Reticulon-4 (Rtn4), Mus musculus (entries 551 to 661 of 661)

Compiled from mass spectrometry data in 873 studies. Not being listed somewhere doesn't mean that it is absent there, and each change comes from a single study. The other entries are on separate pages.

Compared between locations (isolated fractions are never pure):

• Mus musculus; kidney vs brain: 3.4-fold lower (n=2)
• Mus musculus; liver vs brain: 4.7-fold lower (n=2)
• Mus musculus; liver vs brain: 3.3-fold lower (n=2)
• Mus musculus; lung vs kidney: 4.3-fold higher (n=3)
• Mus musculus membranes; lung vs liver: 7-fold higher (n=3)
• Mus musculus nuclear extract; lung vs liver, ZT7: 5.5-fold higher (n=3)
• Mus musculus nuclear extract; lung vs liver, ZT10: 3.5-fold higher (n=3)
• Mus musculus; mesangial cells vs endothelial cells: 2.3-fold lower (n=5)
• Mus musculus; sorted mast cells vs total peritoneal exudate cells: 2.8-fold higher (n=6)
• myosin-heavy-chain-immunolabeled, laser-microdissected skeletal muscle fibers from soleus and tibialis anterior of wild-type mice; type IIb vs type I fibers: 1.8-fold higher (n=15)
• Mus musculus T-cell blasts; exosomes vs parental cell lysate: 2.5-fold higher (n=3)
• Mus musculus T-cell blasts; exosomes vs parental cell lysate: 2.2-fold higher (n=3)
• Mus musculus; thymus vs spleen: 1.7-fold lower (n=3)

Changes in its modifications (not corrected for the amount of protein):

• S105 phosphorylation (Q99P72): mouse Ba/F3 pro-B cells expressing JAK2; EPO vs untreated, wild-type JAK2: 6-fold higher (n=4)
• S105 phosphorylation (Q99P72): brain (anterior left hemisphere) of mice; P301S (PS19) tauopathy model vs wild type: 1.8-fold higher (n=4)
• S105 phosphorylation (Q99P72): mouse NMuMG mammary epithelial cells stably expressing the indicated construct; full-length Fgfr2 overexpression vs GFP: 1.8-fold higher (n=4)
• S105+S109 phosphorylation (Q99P72): cortex of 4-6 week-old mice; TrkC D240A;D242A knock-in vs wild type: 1.3-fold higher (n=4)
• S109 phosphorylation (Q99P72): 3T3-L1 adipocytes differentiated in culture from fibroblasts; insulin stimulation vs no insulin, both untreated: 2.7-fold higher (n=4)
• S109 phosphorylation (Q99P72): mouse 3T3-L1 adipocytes differentiated in culture; insulin (100 nM, 10 min) vs no insulin, in control cells: 1.9-fold higher (n=6)
• S109 phosphorylation (Q99P72): mouse 3T3-L1 adipocytes differentiated in culture; insulin (100 nM, 10 min) vs no insulin, in dexamethasone-treated cells: 2.3-fold higher (n=4)
• S109 phosphorylation (Q99P72): mouse 3T3-L1 adipocytes differentiated in culture; insulin (100 nM, 10 min) vs no insulin, in MPQ-treated cells: 2.3-fold higher (n=4)
• S109 phosphorylation (Q99P72): mouse 3T3-L1 adipocytes differentiated in culture; dexamethasone vs untreated, both insulin-stimulated: 1.9-fold lower (n=4); this study has 4 more such comparisons
• S109 phosphorylation (Q99P72): mouse NIH3T3 cell clones stably expressing human Erk1; day 3 vs day 1 after plating, wild-type Erk1: 3.1-fold lower (n=3)
• S11 phosphorylation (Q99P72): ULK1/ULK2 double knockout mouse embryonic fibroblasts; HBSS starvation (1 h) vs fed DMEM, in ULK1-re-expressing cells: 1.9-fold lower (n=5)
• S116 phosphorylation (Q99P72): mouse 3T3-L1 adipocytes differentiated in culture; dexamethasone vs untreated, both insulin-stimulated: 2.7-fold lower (n=4)
• S13 phosphorylation (Q99P72): mouse 3T3-L1 adipocytes differentiated in culture; chronic insulin vs untreated, both insulin-stimulated: 1.9-fold higher (n=4)
• S13 phosphorylation (Q99P72): quiescent primary lung fibroblasts from mice, grown to confluence in culture; 450 mOsm/l medium vs 350 mOsm/l control, both at 37 °C: 1.3-fold lower (n=2)
• S145 phosphorylation (Q99P72): mouse 3T3-L1 adipocytes differentiated in culture; chronic insulin vs untreated, both insulin-stimulated: 2-fold higher (n=4)
• S145 phosphorylation (Q99P72): mouse 3T3-L1 adipocytes differentiated in culture; dexamethasone vs untreated, both insulin-stimulated: 1.6-fold lower (n=4)
• S145 phosphorylation (Q99P72): mouse 3T3-L1 adipocytes differentiated in culture; TNF vs untreated, both insulin-stimulated: 1.5-fold higher (n=4)
• S145 phosphorylation (Q99P72): mouse 3T3-L1 adipocytes differentiated in culture; dexamethasone vs untreated, both unstimulated: 2-fold lower (n=4)
• S155 phosphorylation (Q99P72): mouse 3T3-L1 adipocytes differentiated in culture; insulin (100 nM, 10 min) vs no insulin, in dexamethasone-treated cells: quantified only in dex insulin (n=4)
• S155 phosphorylation (Q99P72): mouse 3T3-L1 adipocytes differentiated in culture; insulin (100 nM, 10 min) vs no insulin, in MPQ-treated cells: quantified only in MPQ insulin (n=4)
• S16 phosphorylation (Q99P72): mouse 3T3-L1 adipocytes differentiated in culture; chronic insulin vs untreated, both insulin-stimulated: 1.8-fold higher (n=4)
• S16 phosphorylation (Q99P72): mouse 3T3-L1 adipocytes differentiated in culture; dexamethasone vs untreated, both insulin-stimulated: 1.6-fold lower (n=4)
• S16 phosphorylation (Q99P72): mouse 3T3-L1 adipocytes differentiated in culture; dexamethasone vs untreated, both unstimulated: 1.9-fold lower (n=4)
• S16 phosphorylation (Q99P72): mouse NIH3T3 cell clones stably expressing human Erk1; day 3 vs day 1 after plating, Erk1 R84H: 1.7-fold lower (n=3)
• S165 phosphorylation (Q99P72): mouse 3T3-L1 adipocytes differentiated in culture; dexamethasone vs untreated, both insulin-stimulated: 1.6-fold lower (n=4)
• S165 phosphorylation (Q99P72): mouse 3T3-L1 adipocytes differentiated in culture; dexamethasone vs untreated, both unstimulated: 1.6-fold lower (n=4)
• S165 phosphorylation (Q99P72): mouse Ba/F3 pro-B cells expressing JAK2 V617F; MEK inhibitor vs DMSO: 4.3-fold lower (n=4)
• S165 phosphorylation (Q99P72): mouse embryonic stem cells (E14TG2a) differentiated towards epiblast-like cells; 1 h of epiblast-like cell induction vs untreated: 3.1-fold higher (n=4)
• S165 phosphorylation (Q99P72): Erk1-knockout, Erk2-null mouse embryonic stem cells expressing analogue-sensitive Erk2 Q103A and inducible cRAF-ErT2; 4OHT induction of cRAF-ErT2 (2 h) vs non-induced, both with DMSO: 2.6-fold higher (n=3)
• S165 phosphorylation (Q99P72): Erk1-knockout, Erk2-null mouse embryonic stem cells expressing analogue-sensitive Erk2 Q103A and inducible cRAF-ErT2; 1-NM-PP1 vs DMSO pretreatment, both with 4OHT induction: 2.6-fold lower (n=3)
• S165 phosphorylation (Q99P72): quiescent primary lung fibroblasts from mice, grown to confluence in culture; 450 mOsm/l medium vs 350 mOsm/l control, both at 37 °C: 1.4-fold higher (n=2)
• S165 phosphorylation (Q99P72): mouse NMuMG mammary epithelial cells stably expressing the indicated construct; Fgfr2 lacking exon 18 overexpression vs GFP: 2-fold higher (n=4)
• S167 phosphorylation (Q99P72): Erk1-knockout, Erk2-null mouse embryonic stem cells expressing analogue-sensitive Erk2 Q103A and inducible cRAF-ErT2; 4OHT induction of cRAF-ErT2 (2 h) vs non-induced, both with DMSO: 2.9-fold higher (n=3)
• S167 phosphorylation (Q99P72): Erk1-knockout, Erk2-null mouse embryonic stem cells expressing analogue-sensitive Erk2 Q103A and inducible cRAF-ErT2; 1-NM-PP1 vs DMSO pretreatment, both with 4OHT induction: 2.6-fold lower (n=3)
• S167 phosphorylation (Q99P72): quiescent primary lung fibroblasts from mice, grown to confluence in culture; 450 mOsm/l medium vs 350 mOsm/l control, both at 37 °C: 1.4-fold higher (n=2)
• S167 phosphorylation (Q99P72): quiescent primary lung fibroblasts from mice, grown to confluence in culture; 32 °C vs 37 °C, both in 350 mOsm/l medium: 1.7-fold lower (n=2)
• S185 phosphorylation (Q99P72): Erk1-knockout, Erk2-null mouse embryonic stem cells expressing analogue-sensitive Erk2 Q103A and inducible cRAF-ErT2; 4OHT induction of cRAF-ErT2 (2 h) vs non-induced, both with DMSO: 6.5-fold higher (n=3)
• S185 phosphorylation (Q99P72): Erk1-knockout, Erk2-null mouse embryonic stem cells expressing analogue-sensitive Erk2 Q103A and inducible cRAF-ErT2; 1-NM-PP1 vs DMSO pretreatment, both with 4OHT induction: 3.9-fold lower (n=3)
• S186 phosphorylation (Q99P72): mouse Ba/F3 pro-B cells expressing JAK2 V617F; Ybx1 shRNA knockdown vs non-targeting shRNA: 1.8-fold higher (n=4)
• S186 phosphorylation (Q99P72): Erk1-knockout, Erk2-null mouse embryonic stem cells expressing analogue-sensitive Erk2 Q103A and inducible cRAF-ErT2; 4OHT induction of cRAF-ErT2 (2 h) vs non-induced, both with DMSO: 1.5-fold higher (n=3)
• S223 phosphorylation (Q99P72): mouse 3T3-L1 adipocytes differentiated in culture; insulin (100 nM, 10 min) vs no insulin, in MPQ-treated cells: 5.8-fold higher (n=4)
• S223 phosphorylation (Q99P72): mouse embryonic stem cells (E14TG2a) differentiated towards epiblast-like cells; 30 min of epiblast-like cell induction vs untreated: 11-fold higher (n=4)
• S223 phosphorylation (Q99P72): mouse embryonic stem cells (E14TG2a) differentiated towards epiblast-like cells; 1 h of epiblast-like cell induction vs untreated: 9.9-fold higher (n=4)
• S223 phosphorylation (Q99P72): mouse NMuMG mammary epithelial cells stably expressing the indicated construct; Fgfr2 lacking exon 18 overexpression vs GFP: 4.7-fold higher (n=4)
• S223 phosphorylation (Q99P72): mouse NMuMG mammary epithelial cells stably expressing the indicated construct; Fgfr2 lacking exon 18 vs full-length Fgfr2: 2.8-fold higher (n=4)
• S223 phosphorylation (Q99P72): mouse NMuMG mammary epithelial cells stably expressing the indicated construct; Fgfr2 lacking exon 18 fused to Bicc1 vs full-length Fgfr2 fused to Bicc1: 1.5-fold higher (n=3)
• S311 phosphorylation (Q99P72): ULK1/ULK2 double knockout mouse embryonic fibroblasts; human ULK1 re-expression vs vector control, both starved in HBSS: 16-fold higher (n=5)
• S329 phosphorylation (Q99P72): mouse 3T3-L1 adipocytes differentiated in culture; insulin (100 nM, 10 min) vs no insulin, in MPQ-treated cells: quantified only in MPQ insulin (n=4)
• S329 phosphorylation (Q99P72): mouse NMuMG mammary epithelial cells stably expressing the indicated construct; Fgfr2 lacking exon 18 overexpression vs GFP: quantified only in Fgfr2-dE18 (n=4)
• S329 phosphorylation (Q99P72): mouse NMuMG mammary epithelial cells stably expressing the indicated construct; Fgfr2 lacking exon 18 vs full-length Fgfr2: quantified only in Fgfr2-dE18 (n=4)
• S344 phosphorylation (Q99P72): mouse Ba/F3 pro-B cells expressing JAK2; JAK2 V617F vs wild-type JAK2, both untreated: 3.9-fold lower (n=4)
• S344 phosphorylation (Q99P72): mouse Ba/F3 pro-B cells expressing JAK2; ruxolitinib and EPO vs EPO alone, wild-type JAK2: 2.2-fold lower (n=4)
• S344 phosphorylation (Q99P72): mouse Ba/F3 cells expressing FLT3-ITD with the insertion in the juxtamembrane domain; quizartinib (24 h) vs untreated: 2.1-fold lower (n=4)
• S344 phosphorylation (Q99P72): Erk1-knockout, Erk2-null mouse embryonic stem cells expressing analogue-sensitive Erk2 Q103A and inducible cRAF-ErT2; 4OHT induction of cRAF-ErT2 (2 h) vs non-induced, both with DMSO: 1.5-fold higher (n=3)
• S344 phosphorylation (Q99P72): quiescent primary lung fibroblasts from mice, grown to confluence in culture; 32 °C vs 37 °C, both in 350 mOsm/l medium: 2.7-fold lower (n=2)
• S344 phosphorylation (Q99P72): mouse NIH3T3 cell clones stably expressing human Erk1; day 3 vs day 1 after plating, wild-type Erk1: 3.4-fold lower (n=3)
• S344 phosphorylation (Q99P72): mouse NIH3T3 cell clones stably expressing human Erk1; day 3 vs day 1 after plating, Erk1 R84H: 1.7-fold lower (n=3)
• S344 phosphorylation (Q99P72): mouse NMuMG mammary epithelial cells stably expressing the indicated construct; Fgfr2 lacking exon 18 vs full-length Fgfr2: 2.3-fold higher (n=4)
• S438 phosphorylation (Q99P72): quiescent primary lung fibroblasts from mice, grown to confluence in culture; 32 °C vs 37 °C, both in 350 mOsm/l medium: 1.7-fold lower (n=2)
• S489 phosphorylation (Q99P72): mouse NMuMG mammary epithelial cells stably expressing the indicated construct; Fgfr2 lacking exon 18 overexpression vs GFP: 2.1-fold higher (n=4)
• S649 phosphorylation (Q99P72): ULK1/ULK2 double knockout mouse embryonic fibroblasts; human ULK1 re-expression vs vector control, both starved in HBSS: 12-fold higher (n=5)
• S686 phosphorylation (Q99P72): cultured hippocampal neurons from mouse embryos (DIV21); high KCl (56 mM, 5 min) vs low KCl (5.6 mM, 5 min): 1.9-fold lower (n=4)
• S690 phosphorylation (Q99P72): brain (anterior left hemisphere) of mice; P301S (PS19) tauopathy model vs wild type: 1.9-fold higher (n=4)
• S690 phosphorylation (Q99P72): Erk1-knockout, Erk2-null mouse embryonic stem cells expressing analogue-sensitive Erk2 Q103A and inducible cRAF-ErT2; 4OHT induction of cRAF-ErT2 (2 h) vs non-induced, both with DMSO: 1.7-fold higher (n=3)
• S748 phosphorylation (Q99P72): ULK1/ULK2 double knockout mouse embryonic fibroblasts; human ULK1 re-expression vs vector control, both starved in HBSS: 17-fold higher (n=5)
• S748 phosphorylation (Q99P72): mouse embryonic stem cells (E14TG2a) differentiated towards epiblast-like cells; 72 h of epiblast-like cell induction vs untreated: 3.5-fold lower (n=4)
• S768 phosphorylation (Q99P72): mouse 3T3-L1 adipocytes differentiated in culture; chronic insulin vs untreated, both insulin-stimulated: 2.2-fold higher (n=4)
• S768 phosphorylation (Q99P72): mouse 3T3-L1 adipocytes differentiated in culture; TNF vs untreated, both insulin-stimulated: 3.2-fold higher (n=4)
• S768 phosphorylation (Q99P72): quiescent primary lung fibroblasts from mice, grown to confluence in culture; 450 mOsm/l medium vs 350 mOsm/l control, both at 37 °C: 1.6-fold higher (n=2)
• S792 phosphorylation (Q99P72): ULK1/ULK2 double knockout mouse embryonic fibroblasts; human ULK1 re-expression vs vector control, both starved in HBSS: 5.4-fold higher (n=5)
• S836 phosphorylation (Q99P72): mouse Ba/F3 pro-B cells expressing JAK2; ruxolitinib and EPO vs EPO alone, wild-type JAK2: 1.9-fold higher (n=4)
• S836 phosphorylation (Q99P72): quiescent primary lung fibroblasts from mice, grown to confluence in culture; 450 mOsm/l medium vs 350 mOsm/l control, both at 37 °C: 1.6-fold higher (n=2)
• S836 phosphorylation (Q99P72): quiescent primary lung fibroblasts from mice, grown to confluence in culture; 32 °C vs 37 °C, both in 350 mOsm/l medium: 1.6-fold lower (n=2)
• S838 phosphorylation (Q99P72): mouse Ba/F3 pro-B cells expressing JAK2 V617F; MEK inhibitor vs DMSO: 2.2-fold lower (n=4)
• S838 phosphorylation (Q99P72): quiescent primary lung fibroblasts from mice, grown to confluence in culture; 450 mOsm/l medium vs 350 mOsm/l control, both at 37 °C: 1.6-fold higher (n=2)
• S838 phosphorylation (Q99P72): quiescent primary lung fibroblasts from mice, grown to confluence in culture; 32 °C vs 37 °C, both in 350 mOsm/l medium: 1.3-fold lower (n=2)
• S839 phosphorylation (Q99P72): quiescent primary lung fibroblasts from mice, grown to confluence in culture; 450 mOsm/l medium vs 350 mOsm/l control, both at 37 °C: 1.6-fold higher (n=2)
• S839 phosphorylation (Q99P72): quiescent primary lung fibroblasts from mice, grown to confluence in culture; 32 °C vs 37 °C, both in 350 mOsm/l medium: 1.6-fold lower (n=2)
• S867 phosphorylation (Q99P72): ULK1/ULK2 double knockout mouse embryonic fibroblasts; human ULK1 re-expression vs vector control, both starved in HBSS: 34-fold higher (n=5)
• S892 phosphorylation (Q99P72): cultured hippocampal neurons from mouse embryos (DIV21); high KCl (56 mM, 5 min) vs low KCl (5.6 mM, 5 min): 2-fold higher (n=4)
• S905 phosphorylation (Q99P72): ULK1/ULK2 double knockout mouse embryonic fibroblasts; human ULK1 re-expression vs vector control, both starved in HBSS: 8-fold higher (n=5)
• S953 phosphorylation (Q99P72): mouse Ba/F3 pro-B cells expressing JAK2; JAK2 V617F vs wild-type JAK2, both untreated: 2.1-fold lower (n=4)
• S953 phosphorylation (Q99P72): mouse Ba/F3 pro-B cells expressing JAK2; EPO vs untreated, wild-type JAK2: 1.8-fold lower (n=4)
• S953 phosphorylation (Q99P72): mouse Ba/F3 pro-B cells expressing JAK2 V617F; Ybx1 shRNA knockdown vs non-targeting shRNA: 1.6-fold lower (n=4)
• S953 phosphorylation (Q99P72): quiescent primary lung fibroblasts from mice, grown to confluence in culture; 450 mOsm/l medium vs 350 mOsm/l control, both at 37 °C: 1.7-fold higher (n=2)
• S953 phosphorylation (Q99P72): mouse NMuMG mammary epithelial cells stably expressing the indicated construct; Fgfr2 lacking exon 18 overexpression vs GFP: 2-fold higher (n=4)
• S961 phosphorylation (Q99P72): ULK1/ULK2 double knockout mouse embryonic fibroblasts; human ULK1 re-expression vs vector control, both starved in HBSS: 7.5-fold higher (n=5)
• T156 phosphorylation (Q99P72): mouse 3T3-L1 adipocytes differentiated in culture; insulin (100 nM, 10 min) vs no insulin, in control cells: quantified only in control insulin (n=6)
• T171 phosphorylation (Q99P72): Erk1-knockout, Erk2-null mouse embryonic stem cells expressing analogue-sensitive Erk2 Q103A and inducible cRAF-ErT2; 4OHT induction of cRAF-ErT2 (2 h) vs non-induced, both with DMSO: 2.1-fold higher (n=3)
• T171 phosphorylation (Q99P72): Erk1-knockout, Erk2-null mouse embryonic stem cells expressing analogue-sensitive Erk2 Q103A and inducible cRAF-ErT2; 1-NM-PP1 vs DMSO pretreatment, both with 4OHT induction: 1.5-fold lower (n=3)
• T171 phosphorylation (Q99P72): cultured hippocampal neurons from mouse embryos (DIV21); high KCl (56 mM, 5 min) vs low KCl (5.6 mM, 5 min): 1.7-fold higher (n=4)
• T430 phosphorylation (Q99P72): mouse embryonic stem cells (E14TG2a) differentiated towards epiblast-like cells; 72 h of epiblast-like cell induction vs untreated: 2-fold lower (n=4)
• T430 phosphorylation (Q99P72): Erk1-knockout, Erk2-null mouse embryonic stem cells expressing analogue-sensitive Erk2 Q103A and inducible cRAF-ErT2; 4OHT induction of cRAF-ErT2 (2 h) vs non-induced, both with DMSO: 2.1-fold higher (n=3)
• T430 phosphorylation (Q99P72): cultured hippocampal neurons from mouse embryos (DIV21); high KCl (56 mM, 5 min) vs low KCl (5.6 mM, 5 min): 2.1-fold lower (n=4)
• T430 phosphorylation (Q99P72): quiescent primary lung fibroblasts from mice, grown to confluence in culture; 32 °C vs 37 °C, both in 350 mOsm/l medium: 1.4-fold lower (n=2)
• T529 phosphorylation (Q99P72): cultured hippocampal neurons from mouse embryos (DIV21); high KCl (56 mM, 5 min) vs low KCl (5.6 mM, 5 min): 1.7-fold lower (n=4)
• T98 phosphorylation (Q99P72): mouse NIH3T3 cell clones stably expressing human Erk1; day 3 vs day 1 after plating, Erk1 R84H: 8.5-fold lower (n=3)
• Y861 phosphotyrosine (Q99P72): mouse NMuMG mammary epithelial cells stably expressing the indicated construct; Fgfr2 lacking exon 18 vs full-length Fgfr2: 2.3-fold higher (n=3)